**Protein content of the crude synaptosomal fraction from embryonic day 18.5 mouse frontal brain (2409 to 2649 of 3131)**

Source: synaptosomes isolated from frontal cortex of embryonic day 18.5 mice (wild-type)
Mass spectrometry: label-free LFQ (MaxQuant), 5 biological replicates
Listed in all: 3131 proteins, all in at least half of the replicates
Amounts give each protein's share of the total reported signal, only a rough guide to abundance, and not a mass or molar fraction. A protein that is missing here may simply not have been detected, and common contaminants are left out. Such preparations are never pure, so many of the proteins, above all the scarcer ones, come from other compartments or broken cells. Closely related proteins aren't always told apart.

rank	gene	description	amount (ppm)	found_in	usual_location
2409	Ppic	Peptidyl-prolyl cis-trans isomerase C	39	5/5	cytoplasm
2410	Itpr1	Inositol 1,4,5-trisphosphate-gated calcium channel ITPR1	39	5/5	endoplasmic reticulum and cytoplasmic vesicle
2411	Cald1	Caldesmon 1	39	5/5	
2412	Numa1	Nuclear mitotic apparatus protein 1	39	5/5	nucleus and nucleoplasm
2413	Hnrnpul1	Heterogeneous nuclear ribonucleoprotein U-like protein 1	38	5/5	nucleus
2414	Cemip2	Cell surface hyaluronidase	38	5/5	cell membrane
2415	Jakmip2	Janus kinase and microtubule interacting protein 2	38	5/5	
2416	Dyrk1a	Dual specificity tyrosine-phosphorylation-regulated kinase 1A	38	4/5	nucleus
2417	Tarbp2	RISC-loading complex subunit TARBP2	38	5/5	cytoplasm and perinuclear region
2418	Rptor	Regulatory-associated protein of mTOR	38	5/5	cytoplasm and lysosome
2419	Arhgap21	Rho GTPase-activating protein 21	38	5/5	Golgi and cell junction
2420	Gas7	Growth arrest-specific protein 7	38	5/5	cytoplasm
2421	Blvra	Biliverdin reductase A	38	5/5	cytoplasm and cytosol
2422	Tomm34	Mitochondrial import receptor subunit TOM34	38	4/5	cytoplasm and mitochondrion
2423	Arfgap2	ADP-ribosylation factor GTPase-activating protein 2	38	5/5	cytoplasm and Golgi
2424	Sart3	Spliceosome associated factor 3, U4/U6 recycling protein	38	5/5	nucleus and nucleoplasm
2425	Map4k4	Mitogen-activated protein kinase kinase kinase kinase 4	38	4/5	cytoplasm
2426	Pkp4	Plakophilin-4	38	5/5	cell junction and desmosome
2427	Bcr	Breakpoint cluster region protein	38	5/5	postsynaptic density and cell projection
2428	Hexb	Beta-hexosaminidase subunit beta	38	5/5	lysosome and cytoplasmic vesicle
2429	Adgrb3	Adhesion G protein-coupled receptor B3	38	4/5	cell membrane
2430	Ggt7	Glutathione hydrolase 7	38	5/5	membrane
2431	Tpr	Nucleoprotein TPR	38	5/5	nucleus and nuclear pore complex
2432	Tiprl	TIP41-like protein	38	5/5	cytoplasm
2433	Tp53bp1	TP53-binding protein 1	37	5/5	nucleus and chromosome
2434	Slc25a46	Mitochondrial outer membrane protein SLC25A46	37	5/5	mitochondrion
2435	Srsf11	Serine and arginine-rich splicing factor 11	37	5/5	
2436	Psmg1	Proteasome assembly chaperone 1	37	4/5	cytoplasm and endoplasmic reticulum
2437	2410002F23Rik	RIKEN cDNA 2410002F23 gene	37	5/5	
2438	Apba1	Amyloid-beta A4 precursor protein-binding family A member 1	37	5/5	cytoplasm and perinuclear region
2439	Tmem9	Proton-transporting V-type ATPase complex assembly regulator TMEM9	37	5/5	lysosome and late endosome membrane
2440	Eea1	Early endosome antigen 1	37	5/5	cytoplasm and early endosome membrane
2441	Akap8	A-kinase anchor protein 8	37	4/5	nucleus and nucleolus
2442	Nit1	Deaminated glutathione amidase	37	5/5	mitochondrion and cytoplasm
2443	Tnr	Tenascin-R	37	5/5	secreted and extracellular space
2444	Eif2b2	Translation initiation factor eIF2B subunit beta	37	5/5	cytoplasm and cytosol
2445	Fut8	Alpha-(1,6)-fucosyltransferase	37	4/5	Golgi
2446	Tprg1l	Tumor protein p63-regulated gene 1-like protein	37	5/5	cytoplasmic vesicle and secretory vesicle
2447	Sfrp1	Secreted frizzled-related protein 1	37	5/5	secreted
2448	Ubqln1	Ubiquilin-1	37	5/5	nucleus and cytoplasm
2449	Grin2b	Glutamate receptor ionotropic, NMDA 2B	37	5/5	cell membrane and postsynaptic cell membrane
2450	Dsp	Desmoplakin	37	4/5	cell junction and desmosome
2451	Polr2b	DNA-directed RNA polymerase II subunit RPB2	37	5/5	nucleus
2452	Snap23	Synaptosomal-associated protein 23	37	5/5	cell membrane and synapse
2453	Gucy1b1	Guanylate cyclase soluble subunit beta-1	37	5/5	cytoplasm
2454	Cpt1a	Carnitine O-palmitoyltransferase 1, liver isoform	37	5/5	mitochondrion
2455	Elac2	Zinc phosphodiesterase ELAC protein 2	37	5/5	mitochondrion and nucleus
2456	Taok2	Serine/threonine-protein kinase TAO2	36	5/5	cytoplasmic vesicle membrane and cytoplasm
2457	Ccdc177	Coiled-coil domain-containing protein 177	36	5/5	
2458	Pnpla8	Calcium-independent phospholipase A2-gamma	36	5/5	endoplasmic reticulum and mitochondrion
2459	Birc6	Dual E2 ubiquitin-conjugating enzyme/E3 ubiquitin-protein ligase BIRC6	36	5/5	Golgi and endosome
2460	Faah	Fatty-acid amide hydrolase 1	36	3/5	endoplasmic reticulum and Golgi
2461	Txnrd2	Thioredoxin reductase 2, mitochondrial	36	3/5	mitochondrion
2462	Dip2c	Dip2c protein	36	5/5	
2463	C2cd5	C2 domain-containing protein 5	36	5/5	cytoplasmic vesicle membrane and cytoplasm
2464	Pgp	Glycerol-3-phosphate phosphatase	36	5/5	
2465	Creld2	Protein disulfide isomerase Creld2	36	5/5	endoplasmic reticulum
2466	Map2k1	Dual specificity mitogen-activated protein kinase kinase 1	36	5/5	cytoplasm and cytoskeleton
2467	Ipo4	Importin-4	36	5/5	cytoplasm and nucleus
2468	Zw10	Centromere/kinetochore protein zw10 homolog	36	5/5	cytoplasm and endoplasmic reticulum
2469	Stum	Protein stum homolog	36	5/5	membrane
2470	Slc25a10	Mitochondrial dicarboxylate carrier	36	5/5	mitochondrion
2471	Comt	Catechol O-methyltransferase	36	4/5	cytoplasm and cell membrane
2472	Inpp1	Inositol polyphosphate 1-phosphatase	36	5/5	
2473	Alad	Delta-aminolevulinic acid dehydratase	36	5/5	cytoplasm and cytosol
2474	Asph	Aspartyl/asparaginyl beta-hydroxylase	36	5/5	endoplasmic reticulum and sarcoplasmic reticulum membrane
2475	Ddr1	Epithelial discoidin domain-containing receptor 1	36	3/5	cell membrane
2476	Prrc2b	Protein PRRC2B	36	5/5	
2477	Mapk8	Mitogen-activated protein kinase 8	36	3/5	cytoplasm and nucleus
2478	Serpini1	Neuroserpin	36	4/5	secreted and cytoplasmic vesicle
2479	Rwdd1	RWD domain-containing protein 1	36	4/5	
2480	Pip5k1c	Phosphatidylinositol 4-phosphate 5-kinase type-1 gamma	36	5/5	cell membrane and endomembrane system
2481	Wdfy3	WD repeat and FYVE domain-containing protein 3	35	5/5	nucleus and cytoplasm
2482	Fam114a2	Protein FAM114A2	35	4/5	
2483	Mob1b/Mob1a	MOB kinase activator 1B	35	5/5	cytoplasm and nucleus
2484	Efl1	Elongation factor-like GTPase 1	35	5/5	
2485	Wasl	Actin nucleation-promoting factor WASL	35	5/5	cytoplasm and cytoskeleton
2486	Smarce1	SWI/SNF-related matrix-associated actin-dependent regulator of chromatin subfamily E member 1	35	5/5	nucleus
2487	Tjp1	Tight junction protein 1	35	5/5	cell membrane and cell junction
2488	Gipc1	PDZ domain-containing protein GIPC1	35	5/5	cytoplasm and membrane
2489	Sptbn4	Spectrin beta chain	35	5/5	
2490	Uba6	Ubiquitin-like modifier-activating enzyme 6	35	3/5	
2491	Niban2	Protein Niban 2	35	5/5	cytoplasm and cytosol
2492	Fibp	Acidic fibroblast growth factor intracellular-binding protein	35	5/5	nucleus and endomembrane system
2493	Snrnp200	U5 small nuclear ribonucleoprotein 200 kDa helicase	35	5/5	nucleus
2494	Spag7	Sperm-associated antigen 7	35	5/5	nucleus
2495	Tle3	Transducin-like enhancer protein 3	35	3/5	nucleus
2496	Creld1	Protein disulfide isomerase Creld1	35	5/5	membrane
2497	Mrpl19	Large ribosomal subunit protein bL19m	35	5/5	mitochondrion
2498	Hdgfl3	Hepatoma-derived growth factor-related protein 3	35	4/5	nucleus
2499	Spryd7	SPRY domain-containing protein 7	35	5/5	
2500	Kif5a	Kinesin heavy chain isoform 5A	35	4/5	cytoplasm and perinuclear region
2501	Epha7	Ephrin type-A receptor 7	35	5/5	cell membrane
2502	Mical3	[F-actin]-monooxygenase MICAL3	35	5/5	cytoplasm and cell cortex
2503	Nfs1	Cysteine desulfurase	34	5/5	mitochondrion
2504	Snw1	SNW domain-containing protein 1	34	3/5	nucleus
2505	Tcof1	Treacle protein	34	3/5	nucleus and nucleolus
2506	Fam177a1	Protein FAM177A1	34	5/5	
2507	Nutf2	Nuclear transport factor 2	34	3/5	cytoplasm and cytosol
2508	Gfm1	Elongation factor G, mitochondrial	34	5/5	mitochondrion
2509	Mrpl38	Large ribosomal subunit protein mL38	34	5/5	mitochondrion
2510	Mrpl47	Large ribosomal subunit protein uL29m	34	5/5	mitochondrion
2511	Hectd1	E3 ubiquitin-protein ligase HECTD1	34	4/5	
2512	Mrpl44	Large ribosomal subunit protein mL44	34	5/5	mitochondrion
2513	Synj2bp	Synaptojanin-2-binding protein	34	5/5	mitochondrion and cytoplasm
2514	Cacna1e	Voltage-dependent R-type calcium channel subunit alpha-1E	34	4/5	membrane
2515	Adgrb1	Adhesion G protein-coupled receptor B1	34	5/5	cell membrane and cell projection
2516	Dtd2	D-aminoacyl-tRNA deacylase 2	34	5/5	cytoplasm
2517	Smc3	Structural maintenance of chromosomes protein 3	34	5/5	nucleus and chromosome
2518	Atrn	Attractin	34	5/5	cell membrane
2519	Hsd17b11	Estradiol 17-beta-dehydrogenase 11	34	5/5	endoplasmic reticulum and lipid droplet
2520	Ttc9b	Tetratricopeptide repeat protein 9B	34	4/5	
2521	Acsf3	Malonate--CoA ligase ACSF3, mitochondrial	34	5/5	mitochondrion
2522	Vamp3	Vesicle-associated membrane protein 3	34	5/5	early endosome membrane and recycling endosome membrane
2523	Vps52	Vacuolar protein sorting-associated protein 52 homolog	34	5/5	Golgi and endosome membrane
2524	Ubxn7	UBX domain-containing protein 7	33	5/5	nucleus
2525	Nop58	Nucleolar protein 58	33	5/5	nucleus and nucleolus
2526	Psd2	PH and SEC7 domain-containing protein 2	33	5/5	cell membrane and cell projection
2527	Hectd3	E3 ubiquitin-protein ligase HECTD3	33	5/5	cytoplasm and perinuclear region
2528	Rpa1	Replication protein A 70 kDa DNA-binding subunit	33	5/5	nucleus and pml body
2529	Rapgef2	Rap guanine nucleotide exchange factor 2	33	5/5	cytoplasm and perinuclear region
2530	Ccar1	Cell division cycle and apoptosis regulator protein 1	33	5/5	cytoplasm and perinuclear region
2531	Prkcb	Protein kinase C beta type	33	5/5	cytoplasm and nucleus
2532	Nt5c3a	Cytosolic 5'-nucleotidase 3A	33	5/5	cytoplasm
2533	Prkag2	5'-AMP-activated protein kinase subunit gamma-2	33	5/5	
2534	Ntmt1	N-terminal Xaa-Pro-Lys N-methyltransferase 1	33	4/5	nucleus
2535	Gtf2e1	General transcription factor IIE subunit 1	33	5/5	nucleus
2536	Mast1	Microtubule-associated serine/threonine-protein kinase 1	33	5/5	cell membrane and cytoplasm
2537	Ptpn12	Tyrosine-protein phosphatase non-receptor type 12	33	5/5	cytoplasm and cell junction
2538	Bcap31	B-cell receptor-associated protein 31	33	3/5	endoplasmic reticulum
2539	Pdpk1	3-phosphoinositide-dependent protein kinase 1	33	4/5	cytoplasm and nucleus
2540	Sh3kbp1	SH3 domain-containing kinase-binding protein 1	33	5/5	cytoplasm and cytoskeleton
2541	Flnc	Filamin-C	33	4/5	cytoplasm and membrane
2542	Dkc1	H/ACA ribonucleoprotein complex subunit DKC1	33	4/5	nucleus and nucleolus
2543	Doc2a	Double C2-like domain-containing protein alpha	33	3/5	cytoplasmic vesicle and secretory vesicle
2544	Prkci	Protein kinase C iota type	32	3/5	cytoplasm and membrane
2545	Egfr	Epidermal growth factor receptor	32	4/5	cell membrane and endoplasmic reticulum
2546	Cdc16	Cell division cycle protein 16 homolog	32	5/5	
2547	Gldc	Glycine dehydrogenase (decarboxylating), mitochondrial	32	5/5	mitochondrion
2548	Coro7	Coronin-7	32	3/5	Golgi and cytoplasmic vesicle
2549	Txndc9	Thioredoxin domain-containing protein 9	32	5/5	cytoplasm and nucleus
2550	Sorl1	Sortilin-related receptor	32	4/5	Golgi and endosome membrane
2551	Pcyt2	Ethanolamine-phosphate cytidylyltransferase	32	4/5	
2552	Gtf2b	Transcription initiation factor IIB	32	5/5	nucleus and chromosome
2553	Ppfia1	Ppfia1 protein	32	5/5	
2554	Smarca4	SWI/SNF-related matrix-associated actin-dependent regulator of chromatin subfamily A member 4	32	3/5	nucleus
2555	Supt16h	FACT complex subunit SPT16	32	5/5	nucleus and chromosome
2556	Wbp11	WW domain-binding protein 11	32	5/5	nucleus and cytoplasm
2557	Phldb1	Pleckstrin homology-like domain family B member 1	32	5/5	
2558	Rogdi	Protein rogdi homolog	32	5/5	nucleus and presynapse
2559	Vps33b	Vacuolar protein sorting-associated protein 33B	32	5/5	late endosome membrane and lysosome
2560	Pold2	DNA polymerase delta subunit 2	32	5/5	nucleus
2561	Arhgap33	Rho GTPase-activating protein 33	32	5/5	cell membrane
2562	Gabrg2	Gamma-aminobutyric acid receptor subunit gamma-2	32	5/5	postsynaptic cell membrane and cell membrane
2563	Syne2	Nesprin-2	32	5/5	nucleus and sarcoplasmic reticulum membrane
2564	Arih1	E3 ubiquitin-protein ligase ARIH1	32	4/5	cytoplasm and nucleus
2565	Rab24	Ras-related protein Rab-24	32	4/5	cytoplasm and cytosol
2566	Ncapd2	Condensin complex subunit 1	31	5/5	nucleus and cytoplasm
2567	Hexa	Beta-hexosaminidase subunit alpha	31	5/5	lysosome
2568	Psme3ip1	PSME3-interacting protein	31	4/5	nucleus
2569	Enoph1	Enolase-phosphatase E1	31	5/5	cytoplasm and nucleus
2570	Tamm41	Phosphatidate cytidylyltransferase, mitochondrial	31	5/5	mitochondrion
2571	Cdk1	Cyclin-dependent kinase 1	31	4/5	nucleus and cytoplasm
2572	Psmg3	Proteasome assembly chaperone 3	31	5/5	
2573	Pdcd4	Programmed cell death protein 4	31	4/5	nucleus and cytoplasm
2574	Snrnp70	U1 small nuclear ribonucleoprotein 70 kDa	31	4/5	nucleus and nucleoplasm
2575	Fkbp15	FK506-binding protein 15	31	5/5	cytoplasm and cell projection
2576	Ist1	IST1 homolog	31	3/5	cytoplasmic vesicle and cytoplasm
2577	Llgl1	Lethal(2) giant larvae protein homolog 1	31	5/5	early endosome membrane and Golgi
2578	Rhot2	Mitochondrial Rho GTPase 2	31	5/5	mitochondrion
2579	Tbc1d13	TBC1 domain family member 13	31	5/5	membrane and cytoplasm
2580	Nenf	Neudesin	31	5/5	secreted and extracellular space
2581	Larp7	La-related protein 7	31	4/5	nucleus and nucleoplasm
2582	Galnt1	Polypeptide N-acetylgalactosaminyltransferase 1	31	5/5	Golgi and secreted
2583	Cspg4	Chondroitin sulfate proteoglycan 4	31	5/5	cell membrane and apical cell membrane
2584	Serpine2	Glia-derived nexin	31	5/5	secreted and extracellular space
2585	Surf4	Surfeit locus protein 4	31	4/5	endoplasmic reticulum and Golgi
2586	Trmt2a	tRNA (uracil-5-)-methyltransferase homolog A	31	5/5	cytoplasm and cytosol
2587	Mindy1	Ubiquitin carboxyl-terminal hydrolase MINDY-1	31	5/5	
2588	Tmem259	Membralin	31	5/5	endoplasmic reticulum
2589	Thsd7a	Thrombospondin type-1 domain-containing protein 7A	31	5/5	cell membrane and cell projection
2590	Tmcc2	Transmembrane and coiled-coil domains protein 2	31	5/5	endoplasmic reticulum
2591	Mtmr2	Phosphatidylinositol-3,5-bisphosphate 3-phosphatase MTMR2	31	5/5	cytoplasm and early endosome membrane
2592	Iba57	Iron-sulfur cluster assembly factor IBA57, mitochondrial	31	4/5	mitochondrion
2593	Grm7	Metabotropic glutamate receptor 7	31	4/5	cell membrane
2594	Htatsf1	17S U2 SnRNP complex component HTATSF1	31	5/5	nucleus and chromosome
2595	Hmga2	High mobility group protein HMGI-C	31	5/5	nucleus
2596	Grk2	Beta-adrenergic receptor kinase 1	31	5/5	cytoplasm and cell membrane
2597	Gstm7/Gstm2	Glutathione S-transferase Mu 7	31	4/5	cytoplasm
2598	Ndrg2	Protein NDRG2	30	3/5	cytoplasm and perinuclear region
2599	Prpf6	Pre-mRNA-processing factor 6	30	5/5	nucleus and nucleoplasm
2600	Mcm5	DNA replication licensing factor MCM5	30	5/5	nucleus and chromosome
2601	Apeh	Acylamino-acid-releasing enzyme	30	5/5	cytoplasm
2602	Tubgcp2	Gamma-tubulin complex component 2	30	5/5	cytoplasm and cytoskeleton
2603	Larp4	La-related protein 4	30	5/5	cytoplasm and stress granule
2604	Fam117b	Protein FAM117B	30	5/5	
2605	Drg2	Developmentally-regulated GTP-binding protein 2	30	5/5	nucleus and cytoplasm
2606	Stxbp5	Syntaxin-binding protein 5	30	5/5	cytoplasm and cell membrane
2607	Slc39a10	Zinc transporter ZIP10	30	5/5	cell membrane and apical cell membrane
2608	Pum1	Pumilio homolog 1	30	4/5	cytoplasm and p-body
2609	Fbxo21	F-box only protein 21	30	3/5	
2610	Slc2a3	Solute carrier family 2, facilitated glucose transporter member 3	30	5/5	cell membrane and perikaryon
2611	Sirt2	NAD-dependent protein deacetylase sirtuin-2	30	5/5	nucleus and cytoplasm
2612	Epn1	Epsin-1	30	5/5	cytoplasm and cell membrane
2613	Skic8	Superkiller complex protein 8	30	5/5	nucleus and cytoplasm
2614	Ric8a	Chaperone Ric-8A	30	4/5	cytoplasm and cell cortex
2615	Gramd1b	Protein Aster-B	30	3/5	endoplasmic reticulum and cell membrane
2616	Nceh1	Neutral cholesterol ester hydrolase 1	30	5/5	cell membrane and microsome
2617	Ppat	Amidophosphoribosyltransferase	30	5/5	
2618	Pigs	GPI-anchor transamidase component PIGS	30	5/5	endoplasmic reticulum
2619	Crat	Carnitine O-acetyltransferase	30	5/5	endoplasmic reticulum and peroxisome
2620	Nup93	Nuclear pore complex protein Nup93	30	3/5	nucleus and nuclear pore complex
2621	Tmod3	Tropomodulin-3	30	5/5	cytoplasm and cytoskeleton
2622	Hars2	Histidine--tRNA ligase, mitochondrial	30	5/5	mitochondrion
2623	Ado	2-aminoethanethiol dioxygenase	30	4/5	
2624	Tubgcp3	Gamma-tubulin complex component 3	30	5/5	cytoplasm and cytoskeleton
2625	Nup62	Nuclear pore glycoprotein p62	30	5/5	nucleus and nuclear pore complex
2626	Dock3	Dedicator of cytokinesis protein 3	29	5/5	cytoplasm
2627	Mtpap	Poly(A) RNA polymerase, mitochondrial	29	5/5	cytoplasm and mitochondrion
2628	Vash1	Tubulinyl-Tyr carboxypeptidase 1	29	5/5	cytoplasm and secreted
2629	Ndufaf3	NADH dehydrogenase [ubiquinone] 1 alpha subcomplex assembly factor 3	29	4/5	nucleus and mitochondrion
2630	Glb1	Beta-galactosidase	29	4/5	lysosome
2631	Pgs1	CDP-diacylglycerol--glycerol-3-phosphate 3-phosphatidyltransferase, mitochondrial	29	5/5	mitochondrion
2632	Exoc1	Exocyst complex component 1	29	5/5	midbody and midbody ring
2633	Dnajc10	DnaJ homolog subfamily C member 10	29	4/5	endoplasmic reticulum
2634	Pde4dip	Myomegalin	29	4/5	cytoplasm and cytoskeleton
2635	Rad21	Double-strand-break repair protein rad21 homolog	29	4/5	nucleus and chromosome
2636	Anpep	Aminopeptidase N	29	4/5	cell membrane
2637	Glyr1	Cytokine-like nuclear factor N-PAC	29	5/5	nucleus and chromosome
2638	Sec11a	Signal peptidase complex catalytic subunit SEC11A	29	5/5	endoplasmic reticulum
2639	Mt3	Metallothionein-3	29	3/5	
2640	Ak4	Adenylate kinase 4, mitochondrial	29	4/5	mitochondrion
2641	Rock2	Rho-associated protein kinase 2	29	5/5	cytoplasm and cell membrane
2642	Pex5	Peroxisomal targeting signal 1 receptor	29	5/5	cytoplasm and cytosol
2643	Gnb5	Guanine nucleotide-binding protein subunit beta-5	29	5/5	membrane
2644	Gm2a	Ganglioside GM2 activator	29	5/5	lysosome
2645	Prrt2	Proline-rich transmembrane protein 2	29	5/5	cell membrane and presynaptic cell membrane
2646	Gprasp3	G protein-coupled receptor associated sorting protein 3	29	4/5	cytoplasm and nucleus
2647	Chid1	Chitinase domain-containing protein 1	29	4/5	secreted and lysosome
2648	Nvl	Nuclear valosin-containing protein-like	29	5/5	nucleus and nucleolus
2649	Naa35	N-alpha-acetyltransferase 35, NatC auxiliary subunit	29	5/5	cytoplasm